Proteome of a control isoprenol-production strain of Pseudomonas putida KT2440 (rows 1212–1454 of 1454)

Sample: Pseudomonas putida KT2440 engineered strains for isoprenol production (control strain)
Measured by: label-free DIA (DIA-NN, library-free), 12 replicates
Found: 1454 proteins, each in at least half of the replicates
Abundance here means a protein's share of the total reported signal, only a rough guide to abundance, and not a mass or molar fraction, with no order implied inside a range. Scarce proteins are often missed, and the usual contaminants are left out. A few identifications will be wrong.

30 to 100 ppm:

| gene name | name |
| --- | --- |
| gmk | Guanylate kinase |
| mqo3 | Probable malate:quinone oxidoreductase 3 |
| murB | UDP-N-acetylenolpyruvoylglucosamine reductase |
| pet | Aminopyrimidine aminohydrolase |
| PP_0085 | DUF883 domain-containing protein |
| PP_0412 | Polyamine ABC transporter, periplasmic polyamine-binding protein |
| PP_0891 | Lipid/polyisoprenoid-binding YceI-like domain-containing protein |
| PP_1406 | DUF4917 domain-containing protein |
| PP_1959 | Uncharacterized protein |
| PP_2550 | Probable transcriptional regulatory protein PP_2550 |
| PP_3091 | ImcF-like family protein |
| PP_3988 | ATP-binding protein |
| PP_4277 | Transcriptional regulator, GntR family |
| PP_4677 | CDP-diacylglycerol--glycerol-3-phosphate 3-phosphatidyltransferase |
| PP_5147 | Hydrolase, haloacid dehalogenase-like family |
| rnc | Ribonuclease 3 |
| ttcA | tRNA-cytidine(32) 2-sulfurtransferase |
| yejA | Microcin C transporter-periplasmic binding protein |

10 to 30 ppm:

| symbol | name |
| --- | --- |
| alkT | Rubredoxin-NAD(+) reductase |
| allA | Ureidoglycolate lyase |
| ampC | Beta-lactamase |
| argC2 | N-acetyl-gamma-glutamyl-phosphate reductase 2 |
| aspA | Aspartate ammonia-lyase |
| astA-II | Arginine N-succinyltransferase, subunit alpha |
| betI | HTH-type transcriptional regulator BetI |
| bglX | beta-glucosidase |
| bkdAB | Branched-chain alpha-keto acid dehydrogenase complex, beta subunit |
| braF | High-affinity branched-chain amino acid transport ATP-binding protein BraF |
| cadA-III | Cadmium translocating P-type ATPase |
| cdsA | Phosphatidate cytidylyltransferase |
| cmaX | CmaX protein |
| curA | NADPH-dependent curcumin/dihydrocurcumin reductase |
| dadX | Alanine racemase, catabolic |
| dapE | Succinyl-diaminopimelate desuccinylase |
| dpkA | Delta 1-piperideine-2-carboxylate reductase |
| emrA | Multidrug efflux transport system-membrane fusion protein |
| envZ | histidine kinase |
| epd | D-erythrose 4-phosphate dehydrogenase |
| estB | Carboxylesterase 2 |
| fdoH | Formate dehydrogenase iron-sulfur subunit |
| fdxA | Ferredoxin 1 |
| flgF | Flagellar basal-body rod protein FlgF |
| fliM | Flagellar motor switch protein FliM |
| ftsX | Cell division protein FtsX |
| gcvH1 | Glycine cleavage system H protein 1 |
| gcvP2 | Glycine dehydrogenase (decarboxylating) 2 |
| glnD | Bifunctional uridylyltransferase/uridylyl-removing enzyme |
| glpR | DNA-binding transcriptional repressor-GlpR-glycerol-3-phosphate |
| gltJ | Glutamate / aspartate ABC transporter-permease subunit |
| gltL | Glutamate / aspartate ABC transporter-ATP binding subunit |
| gmhA | Phosphoheptose isomerase |
| gstA | Protein GstA |
| hbd | 3-hydroxybutyryl-CoA dehydrogenase |
| hrpB | ATP-dependent helicase HrpB |
| hsdS | Type I restriction-modification system, S subunit |
| htpX | Protease HtpX |
| kdpD | histidine kinase |
| kguT | 2-ketogluconate transporter, putative |
| lolD | Lipoprotein-releasing system ATP-binding protein LolD |
| lpxD | UDP-3-O-acylglucosamine N-acyltransferase |
| mrcB | Penicillin-binding protein 1B |
| mreC | Cell shape-determining protein MreC |
| mscL | Large-conductance mechanosensitive channel |
| nudL | NUDIX hydrolase with low 3-phosphohydroxypyruvate phosphatase activity |
| opdP | Glycine-glutamate dipeptide porin |
| pcaR | Transcription regulatory protein (Pca regulon) |
| pdxA | 4-hydroxythreonine-4-phosphate dehydrogenase |
| pedH | Quinoprotein alcohol dehydrogenase PedH |
| plsB | Glycerol-3-phosphate acyltransferase |
| ppgL | L-alpha-hydroxyglutaric acid gamma-lactonase |
| PP_0019 | Transcriptional regulator |
| PP_0173 | Transcriptional factor-related protein |
| PP_0178 | Efflux pump |
| PP_0285 | Probable Fe(2+)-trafficking protein |
| PP_0544 | Arginine/agmatine antiporter |
| PP_0576 | Lipoprotein |
| PP_0640 | ATPase AAA-type core domain-containing protein |
| PP_0756 | Phospholipid/glycerol acyltransferase domain-containing protein |
| PP_0765 | Adhesin |
| PP_0790 | Inner membrane protein AmpE |
| PP_0870 | Glycine betaine/carnitine/choline ABC transporter, periplasmic binding protein |
| PP_0919 | ATPase |
| PP_0973 | Nucleoid-associated protein PP_0973 |
| PP_1078 | ABC transporter, ATP-binding protein |
| PP_1120 | LysR family transcriptional regulator |
| PP_1122 | OmpA family protein |
| PP_1143 | 3-hydroxyisobutyrate dehydrogenase family protein |
| PP_1184 | Dienelactone hydrolase family protein |
| PP_1201 | Bacterial virulence domain-containing protein |
| PP_1232 | Putative beta-barrel assembly-enhancing protease |
| PP_1235 | thioredoxin-dependent peroxiredoxin |
| PP_1262 | LysR family transcriptional regulator |
| PP_1272 | Multidrug efflux MFS membrane fusion protein |
| PP_1392 | NAD-binding protein |
| PP_1459 | CBS domain protein |
| PP_1475 | CAIB/BAIF family protein |
| PP_1526 | Beta-(1-3)-glucosyl transferase |
| PP_1622 | Metallopeptidase, M23B subfamily |
| PP_1658 | Nucleoprotein/polynucleotide-associated enzyme |
| PP_1686 | Glutathione peroxidase |
| PP_1721 | Phosphoserine phosphatase |
| PP_1779 | Lipopolysaccharide ABC export system, ATP-binding protein |
| PP_1794 | DUF4214 domain-containing protein |
| PP_1832 | Oxidase |
| PP_1842 | Glutamine amidotransferase, class I |
| PP_1901 | UPF0434 protein PP_1901 |
| PP_1971 | DUF1285 domain-containing protein |
| PP_2016 | DUF2797 domain-containing protein |
| PP_2128 | CheV-like chemotaxis protein |
| PP_2130 | Soluble lytic transglycosylase |
| PP_2182 | ProQ/FinO domain-containing protein |
| PP_2238 | Metallopeptidase |
| PP_2310 | Methyl-accepting chemotaxis transducer |
| PP_2387 | SGNH/GDSL hydrolase family protein |
| PP_2422 | Carboxymuconolactone decarboxylase-like domain-containing protein |
| PP_2436 | Transcriptional regulator, LysR family |
| PP_2449 | SPOR domain-containing protein |
| PP_2472 | Transcriptional regulator, MerR family |
| PP_2669 | Outer membrane protein |
| PP_2677 | Quinoprotein dehydrogenase-associated SoxYZ-like carrier |
| PP_3092 | Type IV / VI secretion system DotU domain-containing protein |
| PP_3138 | VirK domain protein |
| PP_3140 | Glycosyl transferase, group 2 family protein |
| PP_3174 | Oxidoreductase |
| PP_3415 | Transcriptional regulator, LacI family |
| PP_3547 | NAD(P)-binding oxidoreductase with NAD(P)-binding Rossmann-fold domain |
| PP_3707 | DUF6602 domain-containing protein |
| PP_3775 | Sarcosine oxidase |
| PP_3924 | SCP2 domain-containing protein |
| PP_4115 | Uncharacterized protein |
| PP_4197 | Transcriptional regulator, GntR family |
| PP_4293 | Nucleoside-specific outer membrane channel protein Tsx |
| PP_4295 | TetR family transcriptional regulator |
| PP_4310 | Hydantoin racemase |
| PP_4336 | Flagellar motor rotation protein |
| PP_4582 | MFS transporter |
| PP_4589 | D-isomer specific 2-hydroxyacid dehydrogenase family protein |
| PP_4668 | Transcriptional regulator, LysR family |
| PP_4738 | Uncharacterized protein |
| PP_4938 | Glycosyl transferase |
| PP_4940 | Glycosyltransferase |
| PP_4943 | Glycosyl transferase |
| PP_4961 | Lipoprotein |
| PP_4987 | Chemotaxis protein |
| PP_4988 | histidine kinase |
| PP_5023 | Amino acid ABC transporter, permease protein |
| PP_5039 | DUF924 domain-containing protein |
| PP_5113 | Predicted Zn-dependent peptidases |
| PP_5160 | DUF2059 domain-containing protein |
| PP_5164 | Penicillin amidase family protein |
| PP_5202 | Cell division protein ZapA |
| PP_5332 | Putative glucose-6-phosphate 1-epimerase |
| PP_5464 | Uncharacterized protein |
| PP_5488 | Uncharacterized protein |
| prmC | Release factor glutamine methyltransferase |
| pth | Peptidyl-tRNA hydrolase |
| pxpA2 | 5-oxoprolinase subunit A 2 |
| rbsD | D-ribose pyranase |
| rbsR | DNA-binding transcriptional repressor |
| rhlB | ATP-dependent RNA helicase RhlB |
| ribA | GTP cyclohydrolase-2 |
| ribE | Riboflavin synthase |
| rlmJ | Ribosomal RNA large subunit methyltransferase J |
| rnd | Ribonuclease D |
| rnk | Regulator of nucleotide diphosphokinase |
| rph | Ribonuclease PH |
| rpoS | RNA polymerase sigma factor RpoS |
| rsmA | Ribosomal RNA small subunit methyltransferase A |
| sbcB | Exodeoxyribonuclease I |
| selD | Selenide, water dikinase |
| srkA | Stress response kinase A |
| sstT | Serine/threonine transporter SstT |
| surE | 5'-nucleotidase SurE |
| tatB | Sec-independent protein translocase protein TatB |
| tgt | Queuine tRNA-ribosyltransferase |
| thyA | Thymidylate synthase |
| tsaB | tRNA threonylcarbamoyladenosine biosynthesis protein TsaB |
| ureC | Urease subunit alpha |
| urtD | Urea ABC transporter, ATP-binding protein |
| xseA | Exodeoxyribonuclease 7 large subunit |
| ycfH | tRNA D-aminoacylase |
| ydiU | Protein nucleotidyltransferase YdiU |
| yfhM | Alpha-2-macroglobulin |

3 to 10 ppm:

| gene | description |
| --- | --- |
| actP-I | Acetate permease |
| aguA | Agmatine deiminase |
| cmoA | Carboxy-S-adenosyl-L-methionine synthase |
| dppD | ABC-type dipeptide transporter |
| erpA | Iron-sulfur cluster insertion protein ErpA |
| folC | Dihydrofolate synthase/folylpolyglutamate synthase |
| katA | Catalase |
| kefA | Mechanosensitive channel protein, intermediate (Smaller, MscS-like) conductance, K+ efflux |
| pcaD | 3-oxoadipate enol-lactonase 2 |
| phoU | Phosphate-specific transport system accessory protein PhoU |
| potF-II | Putrescine-binding periplasmic protein |
| PP_0262 | Thioesterase putative domain-containing protein |
| PP_0599 | Paraquat-inducible protein B |
| PP_0619 | Branched-chain amino acid ABC transporter, periplasmic amino acid-binding protein |
| PP_0695 | DUF3375 domain-containing protein |
| PP_0859 | Ketoglutaramate omega-amidase |
| PP_1135 | Lipoprotein |
| PP_1146 | Lipoprotein |
| PP_1209 | Cold-shock protein |
| PP_1246 | Uncharacterized protein |
| PP_1497 | Transcriptional regulator, TetR family |
| PP_1549 | Transcriptional regulator, Cro/CI family |
| PP_1822 | Glutaredoxin domain-containing protein |
| PP_1892 | Dehydrogenase |
| PP_2147 | Peptidoglycan-binding protein CsiV |
| PP_2332 | Putative ATP-dependent zinc protease domain-containing protein |
| PP_2355 | Response regulator receiver protein |
| PP_2950 | Nuclear transport factor 2 family protein |
| PP_3212 | Rieske 2Fe-2S family protein |
| PP_3445 | DUF1173 domain-containing protein |
| PP_3557 | Methyl-accepting chemotaxis transducer |
| PP_3758 | histidine kinase |
| PP_3806 | Hydrolase, isochorismatase family |
| PP_3950 | Methyl-accepting chemotaxis transducer |
| PP_4017 | JmjC domain-containing protein |
| PP_4542 | ABC transporter, ATP-binding protein/permease protein |
| PP_4583 | Peptidase |
| PP_4692 | Aminotransferase |
| PP_4748 | Amino acid ABC transporter, periplasmic amino acid-binding protein |
| PP_4906 | HDOD domain-containing protein |
| PP_5057 | Peptidase, M23/M37 family |
| PP_5229 | DUF484 family protein |
| PP_5267 | Cytochrome c5 |
| PP_5329 | Phosphate-binding protein |
| PP_5489 | Uncharacterized protein |
| PP_5643 | Uncharacterized protein |
| proP | Osmosensory proline/betaine/H+ permease |
| prpD | 2-methylcitrate dehydratase |
| queF | NADPH-dependent 7-cyano-7-deazaguanine reductase |
| recQ | ATP-dependent DNA helicase RecQ |
| smpB | SsrA-binding protein |
| spuH | Spermidine/putrescine ABC transporter-permease subunit |
| ybgJ | Allophanate hydrolase subunit |
| ycaC-I | Hydrolase |
| yheS | Of ABC superfamily informational factor: ATP-binding components |

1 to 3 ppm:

| gene | description |
| --- | --- |
| fdhE | Protein FdhE homolog |
| nicB | Nicotinate dehydrogenase subunit B |
| phnX | Phosphonoacetaldehyde hydrolase |
| PP_0335 | Glutathione S-transferase family protein |
| PP_1759 | DSBA-like thioredoxin domain-containing protein |